== Rattus norvegicus Paralemmin 3 (Palm3) ==

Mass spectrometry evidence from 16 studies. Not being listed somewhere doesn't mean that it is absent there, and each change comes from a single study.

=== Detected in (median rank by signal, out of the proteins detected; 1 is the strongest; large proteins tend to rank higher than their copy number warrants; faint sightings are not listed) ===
- neurointermediate lobe of pituitary [rank 890 of 7800 (1 study)]
- kidney tubules [rank 1600 of 5900 (1 study)]
- kidney [rank 2100 of 6200 (4 studies, 1600 to 2600)]
- spinal cord [rank 2700 of 6900 (2 studies, 1300 to 4200)]
- heart primordium [rank 3100 of 7200 (1 study)]
- glomerulus [rank 3000 of 6200 (1 study)]
- hippocampus [rank 2800 of 5200 (6 studies, 2000 to 5200)]
- medial amygdala [rank 2700 of 4500 (1 study)]
- primitive heart tube [rank 4000 of 7100 (1 study)]

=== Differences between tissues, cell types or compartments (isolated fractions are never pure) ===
- Rattus norvegicus | tubules vs glomeruli, after ex vivo perifusion | 4.3-fold higher (n=3)
- Rattus norvegicus | lung vs kidney | quantified only in kidney (n=4)